IGLL1 Uncharacterized protein in Bos taurus

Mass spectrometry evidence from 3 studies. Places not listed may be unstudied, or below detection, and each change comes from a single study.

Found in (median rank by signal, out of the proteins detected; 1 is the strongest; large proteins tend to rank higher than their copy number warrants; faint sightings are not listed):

• vitreous humor; no. 27 of 1200 (1 study)
• milk; no. 19 of 160 (1 study)
• oocytes; no. 380 of 840 (1 study)

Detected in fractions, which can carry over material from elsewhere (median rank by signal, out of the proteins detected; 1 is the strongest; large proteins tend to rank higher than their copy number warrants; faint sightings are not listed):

• vitreous humor, extracellular vesicles; no. 34 of 970 (1 study)